Protein abundance in human foreskin fibroblasts after mock (DMSO) treatment [1-319 of 2556]

Human foreskin fibroblasts (HFF), a primary-derived cell type widely used to grow herpesviruses and other viruses, were cultured and exposed for 18 h to the DMSO vehicle alone. The whole-cell lysate was digested and analysed by label-free mass spectrometry, so this list is a baseline view of which proteins are most abundant in untreated fibroblasts.

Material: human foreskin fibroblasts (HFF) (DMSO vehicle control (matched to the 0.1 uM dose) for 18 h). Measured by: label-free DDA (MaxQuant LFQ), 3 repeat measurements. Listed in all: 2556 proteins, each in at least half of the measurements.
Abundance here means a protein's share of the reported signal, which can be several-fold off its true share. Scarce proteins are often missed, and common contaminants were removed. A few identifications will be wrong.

  Vimentin (VIM); 3.9%
  Actin, cytoplasmic 2 (ACTG1); 3.3%
  Glyceraldehyde-3-phosphate dehydrogenase (GAPDH); 1.8%
  Annexin A2 (ANXA2/ANXA2P2); 1.4%
  Tubulin alpha-1B chain (TUBA1B); 1.1%
  Histone H2A type 2-A (H2AC18/H2AC20); 1.1%
  Elongation factor 1-alpha 1 (EEF1A1/EEF1A1P5); 1.1%
  Histone H2B type 1-B (H2BC3/H2BC21/H2BC17/…); 1.1%
  Annexin A1 (ANXA1); 1%
  Tubulin beta-4B chain (TUBB4B); 1%
  Histone H4 (H4C1); 0.9%
  Galectin-1 (LGALS1); 0.82%
  Ubiquitin-ribosomal protein eS31 fusion protein (RPS27A); 0.7%
  Profilin-1 (PFN1); 0.69%
  Myosin light polypeptide 6 (MYL6); 0.67%
  Pyruvate kinase PKM (PKM); 0.65%
  Protein S100-A6 (S100A6); 0.64%
  Thymosin beta-4 (TMSB4X); 0.57%
  Myosin-9 (MYH9); 0.56%
  Filamin-A (FLNA); 0.52%
  Annexin A5 (ANXA5); 0.48%
  Alpha-actinin-4 (ACTN4); 0.47%
  Cofilin-1 (CFL1); 0.46%
  Thioredoxin (TXN); 0.46%
  Caldesmon (CALD1); 0.46%
  Histone H3.2 (H3C15); 0.44%
  Serpin H1 (SERPINH1); 0.43%
  Tropomyosin alpha-1 chain (TPM1); 0.42%
  Protein S100-A4 (S100A4); 0.4%
  14-3-3 protein epsilon (YWHAE); 0.39%
  Tropomyosin alpha-3 chain (TPM3); 0.38%
  Alpha-actinin-1 (ACTN1); 0.37%
  Prelamin-A/C (LMNA); 0.37%
  Chloride intracellular channel protein 4 (CLIC4); 0.36%
  Transgelin (TAGLN); 0.36%
  Heat shock protein beta-1 (HSPB1); 0.35%
  Tubulin beta chain (TUBB); 0.34%
  Heterogeneous nuclear ribonucleoproteins A2/B1 (HNRNPA2B1); 0.33%
  Nucleoside diphosphate kinase B (NME2); 0.33%
  Fructose-bisphosphate aldolase A (ALDOA); 0.32%
  Peroxiredoxin-1 (PRDX1); 0.32%
  L-lactate dehydrogenase A chain (LDHA); 0.32%
  Heat shock cognate 71 kDa protein (HSPA8); 0.31%
  Talin-1 (TLN1); 0.3%
  Moesin (MSN); 0.3%
  LIM and SH3 domain protein 1 (LASP1); 0.27%
  Transgelin-2 (TAGLN2); 0.27%
  Cysteine and glycine-rich protein 1 (CSRP1); 0.26%
  Tubulin beta-2A chain (TUBB2A); 0.26%
  Endoplasmin (HSP90B1); 0.26%
  Alpha-enolase (ENO1); 0.25%
  Vinculin (VCL); 0.25%
  14-3-3 protein zeta/delta (YWHAZ); 0.25%
  Phosphoglycerate kinase 1 (PGK1); 0.24%
  Myristoylated alanine-rich C-kinase substrate (MARCKS); 0.23%
  Heat shock protein HSP 90-beta (HSP90AB1); 0.23%
  Neuroblast differentiation-associated protein AHNAK (AHNAK); 0.23%
  ADP/ATP translocase 3 (SLC25A6); 0.22%
  CD44 antigen (CD44); 0.22%
  Peptidyl-prolyl cis-trans isomerase B (PPIB); 0.22%
  Caveolae-associated protein 1 (CAVIN1); 0.22%
  Protein S100-A11 (S100A11); 0.22%
  ATP synthase F(1) complex subunit alpha, mitochondrial (ATP5F1A); 0.21%
  Cystatin-B (CSTB); 0.21%
  Small ribosomal subunit protein uS15 (RPS13); 0.21%
  Small ribosomal subunit protein uS10 (RPS20); 0.21%
  Fibronectin (FN1); 0.2%
  Peptidyl-prolyl cis-trans isomerase A (PPIA); 0.2%
  Zyxin (ZYX); 0.2%
  Protein disulfide-isomerase A3 (PDIA3); 0.2%
  Annexin A6 (ANXA6); 0.2%
  Triosephosphate isomerase (TPI1); 0.19%
  High mobility group protein B1 (HMGB1/HMGB1P1); 0.19%
  Neutral alpha-glucosidase AB (GANAB); 0.19%
  Ubiquitin-conjugating enzyme E2 variant 2 (UBE2V2); 0.19%
  Myosin regulatory light chain 12A (MYL12A); 0.19%
  Adenylyl cyclase-associated protein 1 (CAP1); 0.19%
  Superoxide dismutase [Cu-Zn] (SOD1); 0.19%
  Thy-1 membrane glycoprotein (THY1); 0.19%
  Elongation factor 1-gamma (EEF1G); 0.19%
  Endoplasmic reticulum chaperone BiP (HSPA5); 0.19%
  Protein disulfide-isomerase (P4HB); 0.19%
  Calmodulin-3 (CALM3/CALM2/CALM1); 0.19%
  Plastin-3 (PLS3); 0.18%
  Heat shock protein HSP 90-alpha (HSP90AA1); 0.18%
  Cytoskeleton-associated protein 4 (CKAP4); 0.18%
  Tropomyosin alpha-4 chain (TPM4); 0.18%
  Heterogeneous nuclear ribonucleoprotein K (HNRNPK); 0.18%
  Elongation factor 2 (EEF2); 0.17%
  Small ribosomal subunit protein uS2 (RPSA); 0.17%
  Glutathione S-transferase P (GSTP1); 0.17%
  Nucleophosmin (NPM1); 0.17%
  Calreticulin (CALR); 0.17%
  Tropomyosin beta chain (TPM2); 0.17%
  Heterogeneous nuclear ribonucleoprotein M (HNRNPM); 0.17%
  Cysteine and glycine-rich protein 2 (CSRP2); 0.17%
  Histone H2B type 1-H (H2BC9/H2BC15/H2BC4/…); 0.17%, found in 2 of 3
  Large ribosomal subunit protein P2 (RPLP2); 0.16%
  Aldo-keto reductase family 1 member B1 (AKR1B1); 0.16%
  Macrophage migration inhibitory factor (MIF); 0.16%
  SH3 domain-binding glutamic acid-rich-like protein 3 (SH3BGRL3); 0.16%
  Aspartate aminotransferase, mitochondrial (GOT2); 0.16%
  Heterogeneous nuclear ribonucleoprotein A1 (HNRNPA1/HNRNPA1L2/HNRNPA1L3); 0.16%
  Elongation factor 1-delta (EEF1D); 0.16%
  Peptidyl-prolyl cis-trans isomerase FKBP10 (FKBP10); 0.16%
  Tryptophan--tRNA ligase, cytoplasmic (WARS1); 0.16%
  Collagen alpha-1(I) chain (COL1A1); 0.15%
  Small ribosomal subunit protein uS11 (RPS14); 0.15%
  Transitional endoplasmic reticulum ATPase (VCP); 0.15%
  Small ribosomal subunit protein eS19 (RPS19); 0.15%
  Tubulin beta-6 chain (TUBB6); 0.15%
  Transketolase (TKT); 0.15%
  Cathepsin B (CTSB); 0.14%
  Polypyrimidine tract-binding protein 1 (PTBP1); 0.14%
  Malate dehydrogenase, mitochondrial (MDH2); 0.14%
  Lysosome-associated membrane glycoprotein 1 (LAMP1); 0.14%
  Calnexin (CANX); 0.14%
  Chloride intracellular channel protein 1 (CLIC1); 0.14%
  Vesicle-fusing ATPase (NSF); 0.14%
  Thioredoxin reductase 1, cytoplasmic (TXNRD1); 0.14%
  Interferon regulatory factor 2-binding protein 2 (IRF2BP2); 0.14%
  NADH-cytochrome b5 reductase 3 (CYB5R3); 0.14%
  Peroxiredoxin-6 (PRDX6); 0.14%
  Aminopeptidase N (ANPEP); 0.14%
  Small ribosomal subunit protein eS7 (RPS7); 0.14%
  Clathrin heavy chain 1 (CLTC); 0.13%
  60 kDa heat shock protein, mitochondrial (HSPD1); 0.13%
  Calumenin (CALU); 0.13%
  Large ribosomal subunit protein uL2 (RPL8); 0.13%
  Aldehyde dehydrogenase 1A1 (ALDH1A1); 0.13%
  WD repeat-containing protein 1 (WDR1); 0.13%
  Histone H3-7 (H3-7); 0.13%
  Protein disulfide-isomerase A6 (PDIA6); 0.13%
  14-3-3 protein beta/alpha (YWHAB); 0.13%
  Glucose-6-phosphate 1-dehydrogenase (G6PD); 0.13%
  14-3-3 protein gamma (YWHAG); 0.13%
  Eukaryotic initiation factor 4A-I (EIF4A1); 0.13%
  Heterogeneous nuclear ribonucleoprotein D0 (HNRNPD); 0.13%
  Phosphoglycerate mutase 1 (PGAM1); 0.13%
  Phosphatidylethanolamine-binding protein 1 (PEBP1); 0.12%
  Glucose-6-phosphate isomerase (GPI); 0.12%
  Y-box-binding protein 1 (YBX1); 0.12%
  L-lactate dehydrogenase B chain (LDHB); 0.12%
  Leucine-rich repeat-containing protein 59 (LRRC59); 0.12%
  Small ribosomal subunit protein uS3 (RPS3); 0.12%
  Glutathione S-transferase omega-1 (GSTO1); 0.12%
  ATP synthase F(1) complex subunit beta, mitochondrial (ATP5F1B); 0.12%
  Reticulon-4 (RTN4); 0.12%
  GTP-binding nuclear protein Ran (RAN); 0.12%
  Gelsolin (GSN); 0.12%
  Ninein (NIN); 0.12%
  Large ribosomal subunit protein uL4 (RPL4); 0.12%
  Caveolin-1 (CAV1); 0.12%
  Ubiquitin carboxyl-terminal hydrolase isozyme L1 (UCHL1); 0.12%
  Ras GTPase-activating-like protein IQGAP1 (IQGAP1); 0.11%
  Protein SET (SET); 0.11%
  Large ribosomal subunit protein eL21 (RPL21); 0.11%
  Small ribosomal subunit protein eS10 (RPS10); 0.11%
  Ras suppressor protein 1 (RSU1); 0.11%
  Thymosin beta-10 (TMSB10); 0.11%, found in 2 of 3
  Large ribosomal subunit protein eL22 (RPL22); 0.11%
  14-3-3 protein theta (YWHAQ); 0.11%
  Protein S100-A13 (S100A13); 0.11%
  Large ribosomal subunit protein eL31 (RPL31); 0.11%
  Ran GTPase-activating protein 1 (RANGAP1); 0.11%
  Calponin-2 (CNN2); 0.11%
  Fascin (FSCN1); 0.11%
  Beta-2-microglobulin (B2M); 0.1%
  High mobility group protein HMG-I/HMG-Y (HMGA1); 0.1%
  Solute carrier family 25 member 3 (SLC25A3); 0.1%
  Integrin beta-1 (ITGB1); 0.1%
  Tripeptidyl-peptidase 1 (TPP1); 0.1%
  Large ribosomal subunit protein eL13 (RPL13); 0.1%
  Small ribosomal subunit protein eS4, X isoform (RPS4X); 0.1%
  Serine/threonine-protein phosphatase 2A 65 kDa regulatory subunit A alpha isoform (PPP2R1A); 0.1%
  Small ribosomal subunit protein uS13 (RPS18); 0.1%
  Four and a half LIM domains protein 1 (FHL1); 0.1%
  ATP-citrate synthase (ACLY); 0.1%
  Eukaryotic translation initiation factor 5A-1 (EIF5A/EIF5AL1/EIF5A2); 0.1%
  Large ribosomal subunit protein uL22 (RPL17); 0.1%
  26S proteasome non-ATPase regulatory subunit 7 (PSMD7); 0.1%
  Ras-related protein Rab-1A (RAB1A); 0.1%
  ADP-ribosylation factor 1 (ARF1/ARF3); 0.1%
  Large ribosomal subunit protein uL18 (RPL5); 0.099%
  Destrin (DSTN); 0.099%
  Rab GDP dissociation inhibitor beta (GDI2); 0.099%
  Large ribosomal subunit protein uL30 (RPL7); 0.099%
  Stathmin (STMN1); 0.098%
  Heterogeneous nuclear ribonucleoproteins C1/C2 (HNRNPC); 0.097%
  Peptidyl-prolyl cis-trans isomerase FKBP1A (FKBP1A); 0.097%
  Small ribosomal subunit protein uS12 (RPS23); 0.095%
  Ras-related protein Rap-1b (RAP1B/RAP1BL); 0.095%
  Plectin (PLEC); 0.095%
  Rho GTPase-activating protein 1 (ARHGAP1); 0.095%
  Parkinson disease protein 7 (PARK7); 0.094%
  Lysosome-associated membrane glycoprotein 2 (LAMP2); 0.094%
  Procollagen-lysine,2-oxoglutarate 5-dioxygenase 2 (PLOD2); 0.094%
  NAD(P)H dehydrogenase [quinone] 1 (NQO1); 0.094%
  Acyl-CoA-binding protein (DBI); 0.093%
  Thrombospondin-1 (THBS1); 0.093%
  Large ribosomal subunit protein uL23 (RPL23A); 0.093%
  Unconventional myosin-Ic (MYO1C); 0.093%
  Small ribosomal subunit protein uS8 (RPS15A); 0.092%
  Heterogeneous nuclear ribonucleoprotein A0 (HNRNPA0); 0.092%
  Small ribosomal subunit protein uS5 (RPS2); 0.091%
  Actin-related protein 2/3 complex subunit 1B (ARPC1B); 0.091%
  Guanine nucleotide-binding protein G(I)/G(S)/G(T) subunit beta-1 (GNB1); 0.091%
  Phenylalanine--tRNA ligase alpha subunit (FARSA); 0.091%
  Barrier-to-autointegration factor (BANF1); 0.09%
  Ubiquitin-conjugating enzyme E2 L3 (UBE2L3/UBE2L5); 0.09%
  T-complex protein 1 subunit epsilon (CCT5); 0.09%
  Thioredoxin domain-containing protein 5 (TXNDC5); 0.09%
  Matrin-3 (MATR3); 0.09%
  Actin-related protein 2 (ACTR2); 0.09%
  Dihydropyrimidinase-related protein 2 (DPYSL2); 0.09%
  Heterogeneous nuclear ribonucleoprotein L (HNRNPL); 0.089%
  Perilipin-3 (PLIN3); 0.089%
  Transaldolase (TALDO1); 0.089%
  Nexilin (NEXN); 0.088%
  Large ribosomal subunit protein uL24 (RPL26); 0.088%
  Collagen alpha-2(I) chain (COL1A2); 0.088%
  Spectrin alpha chain, non-erythrocytic 1 (SPTAN1); 0.088%
  Small ribosomal subunit protein eS25 (RPS25); 0.088%
  Cathepsin D (CTSD); 0.088%
  ADP-ribosylation factor 4 (ARF4); 0.087%
  Non-selective voltage-gated ion channel VDAC2 (VDAC2); 0.087%
  Exportin-2 (CSE1L); 0.087%
  PDZ and LIM domain protein 5 (PDLIM5); 0.087%
  Large ribosomal subunit protein eL24 (RPL24); 0.087%
  Septin-11 (SEPTIN11); 0.087%
  Peroxiredoxin-2 (PRDX2); 0.087%
  Fatty acid synthase (FASN); 0.086%
  Ferritin heavy chain (FTH1); 0.086%
  Proteasome subunit alpha type-1 (PSMA1); 0.086%
  Prolyl 4-hydroxylase subunit alpha-2 (P4HA2); 0.086%
  Small ribosomal subunit protein uS9 (RPS16); 0.085%
  Cullin-4B (CUL4B); 0.085%
  Coactosin-like protein (COTL1); 0.085%
  Large ribosomal subunit protein eL27 (RPL27); 0.085%
  Dynein light chain 1, cytoplasmic (DYNLL1/DYNLL2); 0.085%
  Large ribosomal subunit protein P1 (RPLP1); 0.085%, found in 2 of 3
  Heterogeneous nuclear ribonucleoprotein H (HNRNPH1); 0.085%
  Translationally-controlled tumor protein (TPT1); 0.084%
  Histone H2A.V (H2AZ2/H2AZ1); 0.084%
  Small ribosomal subunit protein eS1 (RPS3A); 0.084%
  Dihydropyrimidinase-related protein 3 (DPYSL3); 0.083%
  Protein-glutamine gamma-glutamyltransferase 2 (TGM2); 0.081%
  Parathymosin (PTMS); 0.08%
  Large ribosomal subunit protein uL10 (RPLP0/RPLP0P6); 0.079%
  Actin-related protein 2/3 complex subunit 2 (ARPC2); 0.078%
  ATP synthase F(1) complex subunit delta, mitochondrial (ATP5F1D); 0.078%
  Proteasome subunit beta type-2 (PSMB2); 0.077%
  Non-selective voltage-gated ion channel VDAC1 (VDAC1); 0.077%
  Small ribosomal subunit protein RACK1 (RACK1); 0.077%
  Glycine--tRNA ligase (GARS1); 0.077%
  Calponin-3 (CNN3); 0.077%
  Microtubule-associated protein 4 (MAP4); 0.076%
  Large ribosomal subunit protein uL11 (RPL12); 0.075%
  Eukaryotic peptide chain release factor GTP-binding subunit ERF3A (GSPT1/GSPT2); 0.075%
  Coatomer subunit gamma-1 (COPG1); 0.075%
  Actin-related protein 3 (ACTR3); 0.074%
  Staphylococcal nuclease domain-containing protein 1 (SND1); 0.074%
  Heterogeneous nuclear ribonucleoprotein U (HNRNPU); 0.074%
  Small ribosomal subunit protein eS21 (RPS21); 0.073%
  Caveolae-associated protein 3 (CAVIN3); 0.072%
  Synaptic vesicle membrane protein VAT-1 homolog (VAT1); 0.072%
  Galectin-3 (LGALS3); 0.072%
  D-3-phosphoglycerate dehydrogenase (PHGDH); 0.071%
  Large ribosomal subunit protein uL5 (RPL11); 0.07%
  Large ribosomal subunit protein uL16 (RPL10); 0.07%
  Elongation factor 1-beta (EEF1B2); 0.069%
  Heterogeneous nuclear ribonucleoprotein A/B (HNRNPAB); 0.069%
  Palladin (PALLD); 0.069%
  Septin-7 (SEPTIN7); 0.069%
  Ras-related protein Rab-6A (RAB6A); 0.069%
  Calpain small subunit 1 (CAPNS1); 0.068%
  Peroxiredoxin-4 (PRDX4); 0.068%
  Collagen alpha-1(VI) chain (COL6A1); 0.068%
  Tubulin beta-3 chain (TUBB3); 0.068%
  Spliceosome RNA helicase DDX39B (DDX39B); 0.068%
  Nucleolin (NCL); 0.068%
  Large ribosomal subunit protein eL8 (RPL7A); 0.068%
  Large ribosomal subunit protein uL14 (RPL23); 0.067%
  Alpha-centractin (ACTR1A); 0.067%
  Coronin-1C (CORO1C); 0.067%
  Small ribosomal subunit protein uS4 (RPS9); 0.067%
  Vesicle-associated membrane protein-associated protein A (VAPA); 0.066%
  Small ribosomal subunit protein uS7 (RPS5); 0.066%
  V-type proton ATPase catalytic subunit A (ATP6V1A); 0.066%
  Amino acid transporter heavy chain SLC3A2 (SLC3A2); 0.066%
  F-actin-capping protein subunit beta (CAPZB); 0.066%
  Cytochrome c (CYCS); 0.065%
  Large ribosomal subunit protein eL15 (RPL15); 0.065%
  Proteasome subunit alpha type-5 (PSMA5); 0.065%
  Splicing factor, proline- and glutamine-rich (SFPQ); 0.064%
  Collagen alpha-3(VI) chain (COL6A3); 0.064%
  Calponin-1 (CNN1); 0.064%
  Protein disulfide-isomerase A4 (PDIA4); 0.064%
  Nicotinamide N-methyltransferase (NNMT); 0.064%
  Peroxiredoxin-5, mitochondrial (PRDX5); 0.063%
  EH domain-containing protein 2 (EHD2); 0.063%
  1,4-alpha-glucan-branching enzyme (GBE1); 0.063%
  Cytoplasmic dynein 1 heavy chain 1 (DYNC1H1); 0.063%
  Actin-related protein 2/3 complex subunit 5 (ARPC5); 0.062%
  CD59 glycoprotein (CD59); 0.062%
  Inosine-5'-monophosphate dehydrogenase 2 (IMPDH2); 0.062%
  PDZ and LIM domain protein 7 (PDLIM7); 0.062%
  Vasodilator-stimulated phosphoprotein (VASP); 0.062%
  ATP-dependent RNA helicase DDX3X (DDX3X); 0.062%
  Importin subunit beta-1 (KPNB1); 0.062%
  26S proteasome non-ATPase regulatory subunit 13 (PSMD13); 0.062%
  Bcl-2-associated transcription factor 1 (BCLAF1); 0.061%
  Proteasome subunit alpha type-6 (PSMA6); 0.061%
  Citrate synthase, mitochondrial (CS); 0.06%
  Drebrin (DBN1); 0.06%
  Dolichyl-diphosphooligosaccharide--protein glycosyltransferase subunit 1 (RPN1); 0.06%
  Phosphoserine aminotransferase (PSAT1); 0.06%
  Major vault protein (MVP); 0.06%
  Ras-related protein Rab-5C (RAB5C); 0.06%

Vimentin, cytoplasmic actin and GAPDH lead the list, followed by annexins, tubulins, histones and actin-binding proteins such as filamin-A, caldesmon, tropomyosins and transgelin, consistent with a contractile, mesenchymal cell. The collagen chaperone SERPINH1 (HSP47) ranks high, as expected for collagen-producing fibroblasts.